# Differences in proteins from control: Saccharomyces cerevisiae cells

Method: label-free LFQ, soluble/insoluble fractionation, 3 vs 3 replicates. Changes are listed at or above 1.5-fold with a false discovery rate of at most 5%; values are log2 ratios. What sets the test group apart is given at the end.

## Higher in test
• RTS3 Protein phosphatase type 2A regulatory subunit RTS3 [P53289] | +3.8
• ADD37 Alpha1-proteinase inhibitor-degradation deficient protein 37 [Q03233] | +2.7
• STE3 Pheromone a factor receptor [P06783] | +2.5
• DDR48 Stress protein DDR48 [P18899] | +2.5
• HSP150 Cell wall mannoprotein HSP150 [P32478] | +2.4
• SPF1 Endoplasmic reticulum transmembrane helix translocase [P39986] | +2.4
• PBI2 Protease B inhibitor 2 [P0CT04] | +2.4
• SIL1 Nucleotide exchange factor SIL1 [Q08199] | +2.3
• TY2B-C Transposon Ty2-C Gag-Pol polyprotein [P25384] | +2.3
• GPM2 Phosphoglycerate mutase 2 [Q12008] | +2.3
• YSC84 Protein YSC84 [P32793] | +2.0
• UMP1 Proteasome maturation factor UMP1 [P38293] | +1.9
• GPP2 Glycerol-1-phosphate phosphohydrolase 2 [P40106] | +1.9
• GRX8 Glutaredoxin-8 [Q05926] | +1.9
• DOG2/DOG1 2-deoxyglucose-6-phosphate phosphatase 2 [P38773] | +1.9
• YDL124W NADPH-dependent alpha-keto amide reductase [Q07551] | +1.8
• URH1 Uridine nucleosidase [Q04179] | +1.8
• UGA2 Succinate-semialdehyde dehydrogenase [NADP(+)] [P38067] | +1.8
• TDH1 Glyceraldehyde-3-phosphate dehydrogenase 1 [P00360] | +1.7
• TDH2 Glyceraldehyde-3-phosphate dehydrogenase 2 [P00358] | +1.6
• GLK1 Glucokinase-1 [P17709] | +1.6
• ADE17 Bifunctional purine biosynthesis protein ADE17 [P38009] | +1.6
• RIB1 GTP cyclohydrolase-2 [P38066] | +1.5
• YDR248C Probable gluconokinase [Q03786] | +1.4
• GPD1 Glycerol-3-phosphate dehydrogenase [NAD(+)] 1 [Q00055] | +1.4
• LHS1 Heat shock protein 70 homolog LHS1 [P36016] | +1.4
• YSA1 ADP-ribose pyrophosphatase [Q01976] | +1.3
• STB3 Protein STB3 [Q12427] | +1.3
• RCN2 Regulator of calcineurin 2 [Q12044] | +1.3
• SWA2 Auxilin-like clathrin uncoating factor SWA2 [Q06677] | +1.2
• APE1 Vacuolar aminopeptidase 1 [P14904] | +1.2
• SHM2 Serine hydroxymethyltransferase, cytosolic [P37291] | +1.2
• SEC17 Alpha-soluble NSF attachment protein [P32602] | +1.2
• KAR2 Endoplasmic reticulum chaperone BiP [P16474] | +1.2
• YLR126C Putative glutamine amidotransferase YLR126C [Q12288] | +1.2
• ENT2 Epsin-2 [Q05785] | +1.2
• ADH1 Alcohol dehydrogenase 1 [P00330] | +1.1
• PMI40 Mannose-6-phosphate isomerase [P29952] | +1.1
• IES4 Ino eighty subunit 4 [Q08561] | +1.1
• SPC19 DASH complex subunit SPC19 [Q03954] | +1.1
• YNL208W Uncharacterized protein YNL208W [P40159] | +1.0
• PGK1 Phosphoglycerate kinase [P00560] | +1.0
• VRP1 Verprolin [P37370] | +1.0
• YKE2 Prefoldin subunit 6 [P52553] | +1.0
• CDC37 Hsp90 co-chaperone Cdc37 [P06101] | +1.0
• YRB2 Ran-specific GTPase-activating protein 2 [P40517] | +1.0
• BCY1 cAMP-dependent protein kinase regulatory subunit [P07278] | +1.0
• PNC1 Nicotinamidase [P53184] | +1.0
• CIT2 Citrate synthase, peroxisomal [P08679] | +0.9
• ENT1 Epsin-1 [Q12518] | +0.9
• CAR2 Ornithine aminotransferase [P07991] | +0.9
• TWF1 Twinfilin-1 [P53250] | +0.9
• GLC8 Protein GLC8 [P41818] | +0.9
• TPS1 Alpha,alpha-trehalose-phosphate synthase [UDP-forming] 56 kDa subunit [Q00764] | +0.9
• GET3 ATPase GET3 [Q12154] | +0.9
• TPI1 Triosephosphate isomerase [P00942] | +0.9
• TPM2 Tropomyosin-2 [P40414] | +0.9
• FBA1 Fructose-bisphosphate aldolase [P14540] | +0.9
• AIM7 Protein AIM7 [Q12156] | +0.9
• INM1 Inositol monophosphatase 1 [P38710] | +0.9
• ABP1 Actin-binding protein [P15891] | +0.9
• YGL242C Ankyrin repeat-containing protein YGL242C [P53066] | +0.8
• TSA1 Peroxiredoxin TSA1 [P34760] | +0.8
• ENO1 Enolase 1 [P00924] | +0.8
• YLR257W Uncharacterized protein YLR257W [Q06146] | +0.8
• HIS5 Histidinol-phosphate aminotransferase [P07172] | +0.8
• YGR130C Uncharacterized protein YGR130C [P53278] | +0.8
• CUE5 Ubiquitin-binding protein CUE5 [Q08412] | +0.7
• GRE3 NADPH-dependent aldose reductase GRE3 [P38715] | +0.7
• BFR1 Nuclear segregation protein BFR1 [P38934] | +0.7
• WTM1 Transcriptional modulator WTM1 [Q12363] | +0.7
• ADH3 Alcohol dehydrogenase 3, mitochondrial [P07246] | +0.7
• RDI1 Rho GDP-dissociation inhibitor [Q12434] | +0.7
• DAK1 Dihydroxyacetone kinase 1 [P54838] | +0.7
• YIR035C Uncharacterized oxidoreductase YIR035C [P40579] | +0.6
• SFA1 S-(hydroxymethyl)glutathione dehydrogenase [P32771] | +0.6
• TAL1 Transaldolase [P15019] | +0.6
• MGE1 GrpE protein homolog, mitochondrial [P38523] | +0.6

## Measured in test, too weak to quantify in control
• ERO1 Endoplasmic oxidoreductin-1 [Q03103] | 3/3 replicates
• SSA4 Heat shock protein SSA4 [P22202] | 3/3 replicates
• PLB3 Lysophospholipase 3 [Q08108] | 3/3 replicates
• TYE7 Transcription factor TYE7 [P33122] | 3/3 replicates
• TY2B-GR2/TY2B-F Transposon Ty2-GR2 Gag-Pol polyprotein [P0CX64] | 3/3 replicates
• YKR011C Uncharacterized protein YKR011C [Q02209] | 3/3 replicates
• YBR071W Uncharacterized protein YBR071W [P38243] | 3/3 replicates
• YRO2 Protein YRO2 [P38079] | 3/3 replicates
• MNR2 Manganese resistance protein MNR2 [P35724] | 3/3 replicates
• PHM8 Phosphate metabolism protein 8 [P40025] | 3/3 replicates
• SIC1 Protein SIC1 [P38634] | 3/3 replicates

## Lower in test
• FAA4 Long-chain-fatty-acid--CoA ligase 4 [P47912] | -4.0
• WHI3 Protein WHI3 [P34761] | -3.9
• TSR4 20S rRNA accumulation protein 4 [P25040] | -3.7
• TOM40 Mitochondrial import receptor subunit TOM40 [P23644] | -3.7
• PMU1 Probable phosphoglycerate mutase PMU1 [P36069] | -3.4
• SDA1 Protein SDA1 [P53313] | -3.0
• EDC3 Enhancer of mRNA-decapping protein 3 [P39998] | -2.5
• NOG2 Nucleolar GTP-binding protein 2 [P53742] | -2.4
• NDE1 External NADH-ubiquinone oxidoreductase 1, mitochondrial [P40215] | -2.4
• SCP1 Transgelin [Q08873] | -2.2
• MRN1 RNA-binding protein MRN1 [Q08925] | -2.1
• LST8 Target of rapamycin complex subunit LST8 [P41318] | -2.0
• YVH1 Tyrosine-protein phosphatase YVH1 [Q02256] | -2.0
• PNO1 Pre-rRNA-processing protein PNO1 [Q99216] | -1.9
• FAP7 Adenylate kinase isoenzyme 6 homolog FAP7 [Q12055] | -1.9
• CDC34 Ubiquitin-conjugating enzyme E2-34 kDa [P14682] | -1.8
• MIR1 Mitochondrial phosphate carrier protein [P23641] | -1.7
• UBA4 Adenylyltransferase and sulfurtransferase UBA4 [P38820] | -1.7
• NUP84 Nucleoporin NUP84 [P52891] | -1.5
• EMW1 Essential for maintenance of the cell wall protein 1 [P42842] | -1.5
• HIS6 1-(5-phosphoribosyl)-5-[(5-phosphoribosylamino)methylideneamino] imidazole-4-carboxamide isomerase [P40545] | -1.5
• DIM1 Dimethyladenosine transferase [P41819] | -1.5
• HSP26 Heat shock protein 26 [P15992] | -1.4
• MAE1 NAD-dependent malic enzyme, mitochondrial [P36013] | -1.3
• NOP4 Nucleolar protein 4 [P37838] | -1.3
• SDT1 Suppressor of disruption of TFIIS [P53078] | -1.3
• DPH6 Diphthine--ammonia ligase [Q12429] | -1.3
• BCP1 Protein BCP1 [Q06338] | -1.2
• ACL4 Assembly chaperone of RPL4 [Q03771] | -1.2
• HHO1 Histone H1 [P53551] | -1.2
• RRP12 Ribosomal RNA-processing protein 12 [Q12754] | -1.1
• MEU1 S-methyl-5'-thioadenosine phosphorylase [Q07938] | -1.1
• MRPS28 Small ribosomal subunit protein uS15m [P21771] | -1.1
• RLP7 Ribosome biogenesis protein RLP7 [P40693] | -1.1
• YOR131C Uncharacterized hydrolase YOR131C [Q12486] | -1.1
• RPC34 DNA-directed RNA polymerase III subunit RPC6 [P32910] | -1.1
• LSG1 Large subunit GTPase 1 [P53145] | -1.0
• RIO1 Serine/threonine-protein kinase RIO1 [Q12196] | -1.0
• TMA16 Translation machinery-associated protein 16 [Q08687] | -1.0
• SCW10 Probable family 17 glucosidase SCW10 [Q04951] | -0.9
• EXG1 Glucan 1,3-beta-glucosidase I/II [P23776] | -0.8
• NOG1 Nucleolar GTP-binding protein 1 [Q02892] | -0.8
• LIA1 Deoxyhypusine hydroxylase [P47120] | -0.8
• YDJ1 Mitochondrial protein import protein MAS5 [P25491] | -0.8
• NEW1 [NU+] prion formation protein 1 [Q08972] | -0.7
• YKL033W-A Probable pseudouridine-5'-phosphatase YKL033W-A [Q86ZR7] | -0.7
• REE1 Regulation of enolase protein 1 [P40893] | -0.6
• DBP2 ATP-dependent RNA helicase DBP2 [P24783] | -0.6
• SUP45 Eukaryotic peptide chain release factor subunit 1 [P12385] | -0.6
• VMA4 V-type proton ATPase subunit E [P22203] | -0.6

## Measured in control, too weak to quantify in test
• RMT2 Protein arginine N-methyltransferase 2 [Q03305] | 3/3 replicates
• CHA1 Catabolic L-serine/threonine dehydratase [P25379] | 3/3 replicates
• TAH11 Cell division cycle protein CDT1 [P47112] | 3/3 replicates
• REX4 RNA exonuclease 4 [Q08237] | 3/3 replicates
• GCG1 Glutathione-specific gamma-glutamylcyclotransferase [P32656] | 3/3 replicates
• SEC15 Exocyst complex component SEC15 [P22224] | 3/3 replicates
• FUS3 Mitogen-activated protein kinase FUS3 [P16892] | 3/3 replicates
• HST2 NAD-dependent protein deacetylase HST2 [P53686] | 3/3 replicates
• PPM2 tRNA wybutosine-synthesizing protein 4 [Q08282] | 3/3 replicates
• ALT2 Inactive alanine aminotransferase [P52892] | 3/3 replicates
• GUT2 Glycerol-3-phosphate dehydrogenase, mitochondrial [P32191] | 3/3 replicates

The comparison: 37 °C for 60 min vs 25 °C, Hsf1-depleted Msn2/4-deleted cells. This comparison uses Saccharomyces cerevisiae in which the essential heat shock factor Hsf1 is depleted and the stress transcription factors Msn2 and Msn4 are deleted. Cells grown at 25 °C were compared with cells shifted to 37 °C for 60 min. After ultracentrifugation of the lysate, the soluble supernatant was measured.

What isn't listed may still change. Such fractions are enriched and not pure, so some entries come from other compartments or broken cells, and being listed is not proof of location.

Among the gains are several glycolytic and glycerol-pathway enzymes (TDH1, TDH2, GLK1, TPI1, GPD1, GPP2). Some ER folding factors also rise, including SIL1, LHS1 and ERO1, the last detected only at 37 °C. Nucleolar ribosome biogenesis factors such as SDA1, NOG2, PNO1 and NOP4 drop from the soluble fraction, which may reflect aggregation.